Saccharomyces cerevisiae POM33 Pore membrane protein of 33 kDa [Q12164]

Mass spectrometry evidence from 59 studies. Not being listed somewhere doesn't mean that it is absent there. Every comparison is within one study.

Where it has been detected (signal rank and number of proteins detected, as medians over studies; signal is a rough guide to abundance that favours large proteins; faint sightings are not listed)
* meiotic cells; rank 650 of 2600 (1 study)
* cultured cells; rank 1300 of 3500 (48 studies, middle half 850 to 1700)

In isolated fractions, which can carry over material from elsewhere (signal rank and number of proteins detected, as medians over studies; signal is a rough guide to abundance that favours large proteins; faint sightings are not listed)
* cultured cells, pellet fraction (high molecular weight complexes); rank 250 of 830 (1 study)
* cultured cells, ER membranes, Rtn1 immunoisolation; rank 350 of 1600 (1 study)
* cultured cells, soluble fraction; rank 450 of 1800 (1 study)
* cultured cells, carbonate-washed membranes; rank 580 of 2900 (1 study)
* cultured cells, vacuolar membrane; rank 620 of 2600 (1 study)
* cultured cells, vacuoles; rank 590 of 2000 (1 study)
* cultured cells, mitochondria; rank 750 of 3000 (3 studies, 630 to 950)
* cultured cells, insoluble fraction; rank 890 of 3200 (1 study)

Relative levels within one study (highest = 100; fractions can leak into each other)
* fractions of cultured cells: ER membranes, Rtn1 immunoisolation 100, carbonate-washed membranes 39, crude membranes 20, whole 9

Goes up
* tunicamycin (4 h) vs untreated — wild-type Saccharomyces cerevisiae cells grown in SCD medium — 1.6× (n=4)
* ups1Δ vs wild type — Saccharomyces cerevisiae cells grown in synthetic complete glucose medium — 2.2× (n=4)
* 37 °C for 60 min vs 25 °C, wild type — Saccharomyces cerevisiae cells — 2.1× (n=3)
* 41°C for 4 h vs 25°C, in wild-type — Saccharomyces cerevisiae BY4741 cells grown in YPD — 2× (n=3)
* heat stress (39 C) vs unstressed, supernatant fraction — high-speed sedimentation fractions of cross-linked lysate of Saccharomyces cerevisiae cells expressing Myc-tagged Tpk3 — 1.8× (n=3)
* 2 h glycerol at 37°C vs glucose, wild type — Saccharomyces cerevisiae BY4741 cells — 2.6× (n=4)
* ethanol vs glucose as carbon source, wild type — Saccharomyces cerevisiae cells — 3× (n=4)
* prior heat shock vs no heat shock, 1 h glucose starvation with antimycin A — haploid Saccharomyces cerevisiae cells grown in SCD medium — 1.5× (n=4)

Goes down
* nitrogen limitation (C/N 30) vs carbon limitation — Saccharomyces cerevisiae chemostat cultures at dilution rate 0.2 per hour — 1.8× (n=2)
* nitrogen limitation (C/N 50) vs carbon limitation — Saccharomyces cerevisiae chemostat cultures at dilution rate 0.2 per hour — 1.9× (n=2)
* nitrogen limitation (C/N 115) vs carbon limitation — Saccharomyces cerevisiae chemostat cultures at dilution rate 0.2 per hour — 1.9× (n=2)
* 42 °C for 60 min vs 25 °C, Hsf1-depleted Msn2/4-deleted cells — Saccharomyces cerevisiae cells — 2.2× (n=3)
* 37 °C for 60 min vs 25 °C, Hsf1-depleted Msn2/4-deleted cells — Saccharomyces cerevisiae cells — 1.6× (n=3)
* Hsf1 depletion with Msn2/Msn4 deletion vs wild type, at 37 °C for 60 min — Saccharomyces cerevisiae cells — 2.9× (n=3)
* Hsf1 depletion with Msn2/Msn4 deletion vs wild type, at 42 °C for 60 min — Saccharomyces cerevisiae cells — 4× (n=3); this study has 2 more such comparisons
* PAN3 deletion vs wild type — Saccharomyces cerevisiae cells — 1.6× (n=4)
* rrp6 deletion vs wild type, both naive — Saccharomyces cerevisiae BY4741 rrp6 deletion cells vs Saccharomyces cerevisiae BY4741 wild-type cells — 1.7× (n=4)
* atg13 deletion vs wild type, both under nitrogen starvation — Saccharomyces cerevisiae W303-derived yeast cells — 1.9× (n=3)
* atg13 pho81 double deletion vs wild type, both under nitrogen starvation — Saccharomyces cerevisiae W303-derived yeast cells — 1.7× (n=3)
* desiccated and rehydrated soluble fraction vs total lysate — clarified lysate of Saccharomyces cerevisiae BY4742 cells from log-phase culture — 2.6× (n=3)

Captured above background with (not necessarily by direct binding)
* HA-PUB1 WT pull-down vs background control pull-down — anti-HA pull-downs from Saccharomyces cerevisiae cell lysates — 6.3× (n=5)
* HA-PUB1 mutant N pull-down vs background control pull-down — anti-HA pull-downs from Saccharomyces cerevisiae cell lysates — 4.4× (n=5)
* His-Hsc82 pull-down vs untagged strain pull-down — cobalt-affinity pull-downs from UV-irradiated Saccharomyces cerevisiae W303 cells — quantified only in His-Hsc82 WT (n=3)
* V5-Pdr3 pull-down vs untagged control, both under import stress — anti-V5 pull-downs of V5-Pdr3 from W303 yeast cells vs anti-V5 pull-downs from W303 yeast cells (no V5 tag control) — 2.8× (n=2)

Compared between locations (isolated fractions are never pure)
* pellet vs supernatant fraction, unstressed — high-speed sedimentation fractions of cross-linked lysate of Saccharomyces cerevisiae cells expressing Myc-tagged Tpk3 — 1.8× higher (n=3)

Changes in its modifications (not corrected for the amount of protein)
* S2 phosphorylation (Q12164): rapamycin for 1 h vs untreated, in npr1 deletion cells — Saccharomyces cerevisiae cells grown in synthetic dextrose complete medium — 1.6× higher (n=3)